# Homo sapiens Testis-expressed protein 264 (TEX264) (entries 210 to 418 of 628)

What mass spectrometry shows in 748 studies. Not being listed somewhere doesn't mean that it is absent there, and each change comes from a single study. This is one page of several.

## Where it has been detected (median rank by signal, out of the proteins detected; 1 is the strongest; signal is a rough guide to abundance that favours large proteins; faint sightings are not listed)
• CD8+ CAR-T cells | #2900 of 6400 (1 study)
• Jurkat cells | #3000 of 7000 (10 studies, middle half 2700 to 3500)
• astrocytes | #2500 of 4800 (2 studies, 2000 to 3000)
• HFF-1 cells (Homo sapiens with Human betaherpesvirus 5) | #2600 of 5100 (1 study)
• ME-1 cells | #2700 of 5800 (1 study)
• MEG-01 cells | #3100 of 7300 (2 studies, 2100 to 4000)
• pleura | #2700 of 5500 (1 study)
• T47D cells | #2800 of 5900 (3 studies, 2200 to 3200)
• TEX cells | #3000 of 6800 (1 study)
• HEK293 cells | #3100 of 7100 (30 studies, middle half 2500 to 3600)
• adipocytes | #2000 of 3000 (1 study)
• OVCAR-3 cells | #3400 of 8700 (2 studies, 2900 to 3900)
• lung | #3100 of 7300 (4 studies, 2600 to 5900)
• OV81.2 cells | #3100 of 7200 (1 study)
• hepatocytes | #2500 of 4800 (4 studies, 2200 to 3200)
• monocyte-derived mature dendritic cells | #2300 of 3900 (1 study)
• SaOS-2 cells | #3100 of 7000 (1 study)
• WM239A cells | #3100 of 7200 (1 study)
• SKM-1 cells | #2900 of 6000 (1 study)
• SIG-M5 cells | #2800 of 5800 (1 study)
• skin | #2600 of 5000 (4 studies, 1300 to 3600)
• pancreatic duct-like organoids | #2300 of 3900 (1 study)
• HAP1 cells | #3100 of 7100 (9 studies, middle half 2300 to 3200)
• SD-1 cells | #2800 of 5700 (1 study)
• placenta barrier model | #3100 of 7000 (1 study)
• bladder cancer cell lines | #2600 of 4900 (1 study)
• RKO cells | #3200 of 7100 (4 studies, 1800 to 3600)
• mobilized peripheral blood CD34+ cells | #3400 of 8300 (1 study)
• A549 cells (Homo sapiens with Human adenovirus C serotype 5) | #2800 of 5600 (1 study)
• T-REx-293 cells | #3200 of 7100 (2 studies, 2800 to 3500)
• keratinocytes | #2300 of 3800 (3 studies, 2200 to 2600)
• synovial membrane | #3100 of 7000 (1 study)
• left ventricle | #3100 of 6700 (2 studies, 2700 to 3500)
• AML blasts | #2900 of 5800 (2 studies, 2800 to 3000)
• RS4;11 cells | #2900 of 5800 (1 study)
• CuFi-5 cells | #2300 of 3700 (1 study)
• hTERT RPE-1 cells | #3300 of 7800 (2 studies, 2600 to 4100)
• HMC3 cells | #3400 of 8100 (2 studies, 2000 to 4800)
• Merkel cell carcinoma xenograft tumor (Homo sapiens with Mus musculus) | #3900 of 11000 (1 study)
• cancer-associated fibroblasts | #3100 of 6700 (2 studies, 2400 to 3800)
• activated CD4+ T cells | #2200 of 3400 (1 study)
• HUVEC | #3600 of 8900 (2 studies, 3400 to 3800)
• THP-1 cells | #3000 of 6100 (10 studies, middle half 2100 to 3400)
• iPSC-derived cardiomyocytes | #3000 of 6200 (3 studies, 2900 to 3800)
• colorectal tumor | #3400 of 8000 (2 studies, 3300 to 3500)
• NCI-H1568 cells | #3200 of 7200 (1 study)
• BT-474 cells | #3000 of 6100 (3 studies, 2900 to 3400)
• HaCaT cells | #3600 of 9000 (2 studies, 3500 to 3800)
• ovarian clear cell carcinoma cells | #3000 of 6100 (1 study)
• liver metastasis | #3200 of 7000 (1 study)
• SU.86.86 cells | #3400 of 7900 (1 study)
• ML-2 cells | #2900 of 5800 (1 study)
• astrocytes (Homo sapiens with Severe acute respiratory syndrome coronavirus 2) | #2900 of 5600 (1 study)
• fibroblasts (Homo sapiens with Human betaherpesvirus 5) | #3200 of 6900 (1 study)
• SK-MEL-147 cells | #3400 of 8000 (1 study)
• hepatic progenitor cells | #2200 of 3400 (1 study)
• urothelial tumor cells | #2400 of 3700 (1 study)
• NCI-H1975 cells | #2900 of 5500 (2 studies, 2100 to 3700)
• A549 cells (Homo sapiens with Simian adenovirus Y25 with Severe acute respiratory syndrome coronavirus 2) | #3100 of 6400 (1 study)
• fibroblasts (Homo sapiens with human cytomegalovirus) | #3200 of 6600 (1 study)
• jejunal mucosa | #3100 of 6400 (1 study)
• cancer cell lines | #3300 of 6900 (2 studies, 2500 to 4000)
• exocrine pancreas | #3000 of 5800 (2 studies, 2300 to 3700)
• breast tumor | #2800 of 4900 (3 studies, 2000 to 4100)
• monocytes | #2500 of 3900 (1 study)
• Ishikawa cells | #3300 of 6800 (1 study)
• skeletal muscle myotubes | #2300 of 3300 (1 study)
• HEK293 Flp-In cells | #3600 of 8400 (1 study)
• UPMM3 cells | #2300 of 3200 (1 study)
• pancreatic stellate cells | #2600 of 4200 (1 study)
• VCaP cells | #3200 of 6300 (2 studies, 1800 to 4500)
• gastric cancer cell lines | #3500 of 7500 (1 study)
• EGI-1 cells | #3100 of 5800 (1 study)
• 451Lu cells | #2500 of 4000 (1 study)
• SH-SY5Y cells | #3700 of 8400 (9 studies, middle half 3600 to 3900)
• umbilical vein endothelial cells | #3200 of 6200 (2 studies, 2600 to 3700)
• HFFF-TERT fibroblasts (Homo sapiens with Human betaherpesvirus 5) | #3500 of 7800 (1 study)
• NB1 cells | #3700 of 8300 (2 studies, 3000 to 4400)
• differentiated neural progenitor cells | #3100 of 5900 (1 study)
• tumor pericytes | #3000 of 5600 (1 study)
• blood | #2400 of 3400 (1 study)
• fibroblasts (Homo sapiens with Murine respirovirus) | #3500 of 7300 (1 study)
• iPSC-derived dopaminergic neurons | #3800 of 8800 (1 study)
• HEL92.1.7 cells | #3100 of 5800 (1 study)
• OKF6/TERT1 cells | #2600 of 4100 (1 study)
• U2OS cells | #3400 of 7000 (10 studies, middle half 3000 to 4200)
• iPSC-derived midbrain dopaminergic neurons | #3400 of 6800 (2 studies, 2700 to 4000)
• peripheral blood leukemia cells | #3100 of 5600 (3 studies, 2600 to 3400)
• NALM-6 cells | #3700 of 8100 (1 study)
• peripheral blood leukocytes | #2600 of 4100 (1 study)
• brain microvascular endothelial cells | #2900 of 5100 (4 studies, 2500 to 3100)
• lung adenocarcinoma cells | #3500 of 7100 (2 studies, 3300 to 3600)
• OCI-AML5 cells | #3200 of 5900 (1 study)
• OPM-2 cells | #3700 of 8100 (1 study)
• H460 cells | #3300 of 6500 (1 study)
• A549-ACE2 cells (Homo sapiens with Severe acute respiratory syndrome coronavirus 2) | #3100 of 5700 (3 studies, 2000 to 3500)
• myotubes | #2500 of 3700 (2 studies, 1700 to 3300)
• transplanted colon organoids | #3400 of 6700 (1 study)
• colon | #2700 of 4400 (3 studies, 1800 to 4300)
• heart left ventricle | #3400 of 6800 (2 studies, 3200 to 3600)
• U1 cells (Homo sapiens with Human immunodeficiency virus 1) | #3300 of 6400 (1 study)
• LNCaP AI cells | #3400 of 6700 (1 study)
• organotypic epidermis | #3400 of 6700 (1 study)
• colon mucosa | #2800 of 4600 (2 studies, 2600 to 3100)
• melanoma cells | #3300 of 6100 (2 studies, 2700 to 3900)
• enteroids | #3300 of 6300 (1 study)
• A549 cells (Homo sapiens with Influenza B virus) | #3000 of 5300 (1 study)
• HCT116 cells | #3400 of 6700 (18 studies, middle half 2900 to 3700)
• AGS cells | #3100 of 5300 (3 studies, 2900 to 3400)
• peripheral blood AML blasts | #3100 of 5500 (1 study)
• endothelial cells | #2800 of 4300 (1 study)
• CD34+ bone marrow cells | #2700 of 4100 (1 study)
• OVCAR-8 cells | #3400 of 6300 (2 studies, 3300 to 3400)
• cortical organoids | #3000 of 4900 (1 study)
• iPSC-derived neuronal cells | #3700 of 7600 (1 study)
• SKOV3-IP1 cells | #3400 of 6300 (1 study)
• K562 cells | #3600 of 7000 (15 studies, middle half 2800 to 4000)
• HPNE cells | #3000 of 4900 (1 study)
• cultured adipocytes | #3300 of 6000 (1 study)
• BJ-5ta cells | #3500 of 6400 (1 study)
• HMy2.C1R cells | #3800 of 7700 (1 study)
• MelJuSo cells | #3500 of 6700 (1 study)
• KG-1a cells | #3300 of 6000 (1 study)
• AMO-1 cells | #3100 of 5300 (1 study)
• A549-ACE2 cells (Homo sapiens with Severe acute respiratory syndrome-related coronavirus) | #3300 of 5700 (1 study)
• KG-1 cells | #3400 of 6000 (1 study)
• RPTEC/TERT1 cells | #2700 of 4000 (1 study)
• pancreas | #3400 of 6300 (2 studies, 2700 to 4200)
• GP2d cells | #3400 of 6200 (1 study)
• NB4 cells | #3400 of 6000 (1 study)
• liver | #3100 of 5200 (10 studies, middle half 3000 to 3300)
• esophagus | #3300 of 5900 (2 studies, 2600 to 4100)
• diffuse intrinsic pontine glioma cells | #2800 of 4100 (1 study)
• QBI-293 cells | #3700 of 7000 (1 study)
• bone marrow plasma cells | #2700 of 3900 (1 study)
• SK-N-BE(2) cells | #3800 of 7600 (1 study)
• dermal lymphatic endothelial cells | #3000 of 4600 (1 study)
• kidney tubulointerstitium | #3600 of 6800 (1 study)
• ovarian tumor | #3800 of 7300 (3 studies, 3000 to 4000)
• Kasumi-1 cells | #3200 of 5200 (2 studies, 3100 to 3200)
• BT-20 cells | #4000 of 8100 (1 study)
• A375R cells | #3300 of 5600 (1 study)
• PL-21 cells | #3300 of 5700 (1 study)
• iPSC-derived neural cells | #4000 of 8300 (1 study)
• Huh7 xenograft tumor (Homo sapiens with Mus musculus) | #2900 of 4400 (1 study)
• Mast97 cells | #4100 of 8700 (1 study)
• DAOY cells | #3400 of 5900 (2 studies, 2600 to 4200)
• skin organoid epidermis | #3700 of 7100 (1 study)
• IGROV1 cells | #3200 of 5200 (1 study)
• Panc 10.05 cells | #3300 of 5500 (1 study)
• Caco-2 cells (Homo sapiens with Severe acute respiratory syndrome coronavirus 2) | #3200 of 5200 (3 studies, 3100 to 3400)
• HPAF-II cells | #3100 of 4900 (1 study)
• kidney tubular epithelial cells | #4300 of 9200 (1 study)
• pancreatic tumor | #4000 of 8200 (2 studies, 3300 to 4800)
• SUM159PT cells | #3300 of 5600 (5 studies, 2200 to 3700)
• UM-UC-3 cells | #3200 of 5200 (1 study)
• HFF-1 cells | #3800 of 7200 (2 studies, 2900 to 4600)
• head and neck squamous cell carcinoma tumor | #4300 of 9200 (1 study)
• HEK293T cells (Homo sapiens with Severe acute respiratory syndrome coronavirus 2) | #3300 of 5200 (1 study)
• anterior lens capsule | #3300 of 5500 (1 study)
• jejunal enterocytes | #3500 of 6200 (1 study)
• JJN-3 cells | #4100 of 8400 (1 study)
• A-498 cells | #3900 of 7400 (1 study)
• iPSC-derived astrocytes (Homo sapiens with JC polyomavirus) | #3900 of 7600 (1 study)
• Ramos cells | #3700 of 6700 (2 studies, 3400 to 4100)
• BLM cells | #4000 of 7700 (1 study)
• MDA-MB-468 cells | #3700 of 6700 (3 studies, 2900 to 4300)
• lung microvascular endothelial cells | #3100 of 4600 (1 study)
• MAST109 cells | #4300 of 8700 (1 study)
• KCNR cells | #4300 of 8700 (1 study)
• Caco-2 cells | #3900 of 7100 (2 studies, 3200 to 4600)
• neural stem cells | #4300 of 8400 (2 studies, 3500 to 5000)
• T-ALL cells | #4000 of 7500 (1 study)
• iPSC-derived retinal pigment epithelium | #4100 of 7600 (1 study)
• iPSC-derived myoblasts | #3500 of 5700 (1 study)
• RPE1 cells | #3400 of 5100 (2 studies, 2900 to 3800)
• pancreatic islets | #3900 of 6900 (1 study)
• HFFF-TERT fibroblasts | #3900 of 6900 (2 studies, 3400 to 4400)
• CaOV3 cells | #3400 of 5000 (1 study)
• BE(2)-C cells | #4100 of 7400 (1 study)
• pancreatic neuroendocrine neoplasm | #4000 of 7000 (1 study)
• endothelial colony forming cells | #4300 of 8300 (1 study)
• SW620 cells | #3900 of 6800 (3 studies, 2200 to 5100)
• A431 cells | #4300 of 8000 (2 studies, 4200 to 4300)
• EOL-1 cells | #3700 of 5900 (1 study)
• HFFF2 cells | #3900 of 6700 (1 study)
• HFFF-TERT fibroblasts (Homo sapiens with Vaccinia virus) | #4000 of 6900 (2 studies, 3400 to 4600)
• RCC4 cells | #3800 of 6300 (1 study)
• bronchial epithelial cells (Homo sapiens with Severe acute respiratory syndrome coronavirus 2) | #3500 of 5400 (1 study)
• NCI-H292 cells | #3700 of 6000 (1 study)
• bronchial epithelial cells (Homo sapiens with Severe acute respiratory syndrome-related coronavirus) | #3600 of 5400 (1 study)
• tumor | #3800 of 6200 (1 study)
• HUVEC-CS cells | #3700 of 5900 (1 study)
• CD4+CCR6- T cells | #3500 of 5000 (1 study)
• bronchial epithelial cells | #3600 of 5500 (1 study)
• thoracic aorta | #4100 of 6800 (1 study)
• interventricular septum | #3600 of 5400 (1 study)
• cultured breast cell line | #4100 of 6900 (1 study)
• cerebral organoids | #4300 of 7500 (3 studies, 2100 to 4300)
• aortic smooth muscle cells | #3600 of 5300 (1 study)
• COR-L24 cells | #4600 of 8500 (1 study)
• TT cells | #4500 of 8100 (1 study)
• RC-K8 cells | #4500 of 7800 (1 study)
• liver spheroids | #3900 of 5900 (1 study)
• DKFZ-BT66 cells | #3900 of 5700 (1 study)
• VL-17A cells | #4000 of 6100 (1 study)
• SW1990 cells | #4300 of 7000 (1 study)
• induced pluripotent stem cells | #4600 of 8000 (4 studies, 3400 to 5300)
• HFFF2 cells (Homo sapiens with Human betaherpesvirus 5) | #4300 of 6800 (1 study)